# THG1L – Probable tRNA(His) guanylyltransferase, Homo sapiens (entries 1 to 165 of 331)

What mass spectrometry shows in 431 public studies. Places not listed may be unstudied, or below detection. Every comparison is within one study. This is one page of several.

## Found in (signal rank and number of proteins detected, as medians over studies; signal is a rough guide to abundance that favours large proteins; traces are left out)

lymphoma cell lines: #1400 of 9100 (1 study)
blood: #860 of 3400 (1 study)
red blood cells: #500 of 800 (2 studies, 490 to 520)
imBMEP-A cells: #1100 of 3500 (1 study)
1321N1 cells: #1900 of 11000 (1 study)
BLM cells: #1600 of 7700 (1 study)
SK-MEL-2 cells: #1600 of 6600 (1 study)
SK-MEL-147 cells: #1800 of 8000 (1 study)
MDA-MB-231-LM2 cells: #1900 of 5600 (1 study)
KM12L4a cells: #1900 of 5600 (1 study)
LPS141 cells: #2100 of 6600 (1 study)
PSN1 cells: #2500 of 8900 (1 study)
SNU-C5 cells (Homo sapiens with Escherichia coli): #2600 of 9100 (1 study)
H1299 cells: #2300 of 7300 (3 studies, 2100 to 3100)
NCI-H1975 cells: #2500 of 7900 (1 study)
SNU-C5 cells: #2500 of 8000 (1 study)
JSQ-3 cells: #1600 of 3300 (1 study)
OE33 cells: #2100 of 5500 (1 study)
hematopoietic stem cells: #1700 of 3500 (1 study)
T-REx-293 cells: #2700 of 8900 (1 study)
A549 cells (Homo sapiens with Influenza A virus): #2700 of 8600 (3 studies, 2500 to 5100)
OV81.2 cells: #2500 of 7200 (1 study)
glioma stem cells: #2500 of 7000 (3 studies, 2400 to 4800)
OVCAR-8 cells: #2400 of 6300 (2 studies, 2200 to 2600)
DU145 cells: #2400 of 6200 (2 studies, 1800 to 3000)
HMy2.C1R cells: #2700 of 7700 (1 study)
A2780 cells: #2600 of 7300 (3 studies, 2300 to 4000)
A431 cells: #2800 of 7900 (3 studies, 2100 to 5300)
SW1463 cells: #2900 of 8600 (1 study)
JHOC-5 cells: #2600 of 6900 (2 studies, 2500 to 2600)
T2 cells: #2100 of 4700 (1 study)
AC16 cells: #2500 of 6500 (2 studies, 1900 to 3200)
A673 cells: #2500 of 6300 (1 study)
SW480 cells: #2600 of 6900 (7 studies, 2100 to 3300)
MCF10A cells: #2700 of 7200 (5 studies, 1400 to 4000)
HEK293 Flp-In cells: #3000 of 8400 (1 study)
UM-UC-3 cells: #2100 of 4100 (2 studies, 2000 to 2100)
LS1034 cells: #2900 of 7900 (1 study)
SW620 cells: #2700 of 6800 (3 studies, 2500 to 3100)
BE(2)-C cells: #2800 of 7400 (1 study)
HCT116 cells: #2600 of 6100 (23 studies, middle half 2300 to 3000)
T47D cells: #2600 of 6200 (2 studies, 1900 to 3300)
MFM223 and MDA-MB-231 cells: #2800 of 6900 (1 study)
K562 cells: #2700 of 6500 (18 studies, middle half 2200 to 3300)
PC-3 cells: #2700 of 6600 (8 studies, middle half 2300 to 3200)
differentiated neural progenitor cells: #2600 of 5900 (1 study)
OV231 cells: #2900 of 7200 (1 study)
A375 cells: #2700 of 6100 (10 studies, middle half 2400 to 3000)
DAOY cells: #2600 of 5900 (2 studies)
pluripotent stem cells: #2600 of 5600 (1 study)
mesangial cells: #2800 of 6800 (1 study)
H441 cells: #3000 of 7700 (2 studies, 2700 to 3400)
OECM-1 cells: #2800 of 6700 (1 study)
ES-2 cells: #2400 of 4800 (1 study)
LS180 cells: #3600 of 11000 (1 study)
SCC61 cells: #2000 of 3300 (1 study)
KM12C cells: #2900 of 6800 (1 study)
bladder cancer cell lines: #2400 of 4900 (1 study)
soleus muscle: #2700 of 5800 (1 study)
giant cell tumor of bone cells: #3000 of 7000 (1 study)
AsPC-1 cells: #2900 of 6700 (1 study)
MelJuso cells: #2100 of 3400 (1 study)
OVSAHO cells: #2500 of 5000 (1 study)
LX-2 cells: #3100 of 7300 (2 studies, 3000 to 3200)
Flp-In 293 cells: #3200 of 7700 (1 study)
limbal epithelial stem cells: #2400 of 4100 (1 study)
THP-1 cells: #2900 of 6200 (4 studies, 2000 to 3600)
H460 cells: #3000 of 6500 (1 study)
MDA-MB-468 cells: #3400 of 8200 (2 studies, 2200 to 4600)
cultured cancer cells: #3400 of 8300 (1 study)
jejunal enteroids: #3100 of 6700 (1 study)
SK-MEL-28 cells: #3900 of 11000 (1 study)
A375R cells: #2800 of 5600 (1 study)
JeKo-1 cells: #2800 of 5500 (1 study)
SW1990 cells: #3200 of 7000 (1 study)
A549-ACE2 cells (Homo sapiens with Severe acute respiratory syndrome coronavirus 2): #3000 of 6300 (1 study)
rectal cancer: #2400 of 4000 (1 study)
bone marrow plasma cells: #2700 of 4900 (2 studies, 1500 to 3800)
A549 cells: #3300 of 7300 (17 studies, middle half 2700 to 3600)
T cells: #2700 of 5100 (1 study)
MEG-01 cells: #3300 of 7300 (2 studies, 2000 to 4500)
MCF7 and T47D cells: #3300 of 7400 (1 study)
cholangiocytes: #3300 of 7500 (1 study)
kidney tubular epithelial cells: #3700 of 9200 (1 study)
QBI-293 cells: #3200 of 7000 (1 study)
CaOV3 cells: #2700 of 5000 (1 study)
osteosarcoma cells: #3200 of 7100 (1 study)
A1847 cells: #2600 of 4400 (1 study)
NCI-H292 cells: #3000 of 6000 (1 study)
OVCAR-3 cells: #3600 of 8700 (2 studies, 3300 to 3900)
patient-derived tumoroids: #3200 of 6600 (1 study)
NCI-H660 cells: #3800 of 9500 (1 study)
DKFZ-BT66 cells: #3000 of 5700 (1 study)
transplanted colon organoids: #2700 of 4700 (1 study)
colorectal tumor: #4000 of 10000 (1 study)
Merkel cell carcinoma xenograft tumor (Homo sapiens with Mus musculus): #4100 of 11000 (1 study)
PNT1A cells: #2900 of 5300 (1 study)
sperm: #3300 of 6800 (2 studies, 3200 to 3400)
NCI-H2030 cells: #3200 of 6200 (1 study)
NIH:OVCAR-3 cells: #2800 of 4900 (1 study)
KM12SM cells: #3300 of 6700 (1 study)
MCF-7 cells: #3400 of 7200 (13 studies, middle half 3100 to 4200)
EGI-1 cells: #3100 of 5800 (1 study)
embryoid bodies: #3900 of 9500 (1 study)
Ramos cells: #3300 of 6600 (3 studies, 2100 to 3900)
RC-K8 cells: #3600 of 7800 (1 study)
Flp-In T-REx 293 cells: #3700 of 8300 (1 study)
OCI-AML2 cells: #2700 of 4400 (1 study)
A549-ACE2 cells: #3200 of 6300 (1 study)
HaCaT cells: #3700 of 8400 (3 studies, 3200 to 4100)
neural stem cells: #3800 of 8400 (2 studies, 3600 to 3900)
HCCLM3 cells: #3100 of 5800 (1 study)
leukemic stem/progenitor cells: #3600 of 7800 (1 study)
PANC-1 cells: #3500 of 7200 (4 studies, 1900 to 4000)
293T cells: #3600 of 7600 (1 study)
293T cells (Homo sapiens with Severe acute respiratory syndrome coronavirus 2): #3600 of 7600 (1 study)
HT-29 cells: #3600 of 7500 (5 studies, 2300 to 4400)
BT-549 cells: #3500 of 7200 (2 studies, 3400 to 3700)
mammary epithelial and breast cancer cell lines: #2700 of 4300 (1 study)
MV4-11 cells: #3300 of 6300 (6 studies, 2000 to 4100)
SUM159PT cells: #3100 of 5600 (4 studies, 2200 to 3500)
UT-7 cells: #3200 of 5900 (1 study)
MIA PaCa-2 cells: #3500 of 6800 (5 studies, 2600 to 5000)
RKO cells: #3400 of 6700 (2 studies, 3200 to 3600)
HaCaT cells (Homo sapiens with Human alphaherpesvirus 1): #3200 of 5800 (1 study)
HEK293T cells: #3400 of 6400 (18 studies, middle half 2900 to 4200)
SK-BR-3 cells: #3200 of 5700 (2 studies, 2300 to 4000)
MM.1S cells: #3500 of 6900 (4 studies, 2300 to 3700)
proximal tubular epithelial cells: #3400 of 6400 (1 study)
22Rv1 cells: #3000 of 5100 (1 study)
KURAMOCHI cells: #3000 of 5100 (1 study)
HL-60 cells: #3200 of 5700 (3 studies, 2600 to 3900)
LP-1 cells: #3800 of 8100 (1 study)
PLB-985 cells: #3300 of 5900 (1 study)
mobilized peripheral blood CD34+ cells: #3900 of 8300 (1 study)
lung: #4000 of 8800 (3 studies, 3900 to 5500)
bone marrow mesenchymal stem cells: #3600 of 7100 (1 study)
OCI-Ly1 cells: #3800 of 7900 (1 study)
Ewing sarcoma cells: #3700 of 7300 (1 study)
U2OS cells: #3700 of 7400 (9 studies, middle half 3200 to 4000)
DKFZ-BT40 cells: #3200 of 5600 (1 study)
U251 cells: #3500 of 6600 (2 studies, 3300 to 3700)
induced pluripotent stem cells: #3800 of 7900 (6 studies, 3200 to 4600)
SK-OV-3 cells: #3000 of 4900 (1 study)
melanoma cells: #3700 of 7400 (1 study)
HCT-15 cells: #3200 of 5400 (1 study)
trophectoderm-like cells: #4000 of 8600 (1 study)
pancreatic cancer cells: #2800 of 4000 (1 study)
medulloblastoma: #3900 of 8200 (1 study)
HAP1 cells: #3700 of 7100 (7 studies, 2600 to 4100)
U1 cells (Homo sapiens with Human immunodeficiency virus 1): #3500 of 6400 (1 study)
Ishikawa cells: #3600 of 6800 (1 study)
medulloblastoma tumor: #4000 of 8300 (1 study)
AML cells: #3500 of 6300 (2 studies, 2800 to 4200)
HEK293 cells: #3700 of 7100 (26 studies, middle half 3000 to 4100)
A549 cells (Homo sapiens with Simian adenovirus Y25 with Severe acute respiratory syndrome coronavirus 2): #3500 of 6400 (1 study)
DLD-1 cells: #3900 of 7800 (4 studies, 2600 to 4200)
GAMG cells: #3700 of 7000 (2 studies, 3100 to 4300)
choroid plexus organoids: #3500 of 6300 (1 study)
GSC456 glioblastoma stem cells: #3700 of 7000 (1 study)
colon goblet cells: #3700 of 6800 (1 study)
fibroblasts: #3800 of 7000 (4 studies, 2000 to 4300)
skin tumor: #3600 of 6500 (1 study)
tumor pericytes: #3400 of 5600 (1 study)
colorectal cancer organoids: #3600 of 6200 (1 study)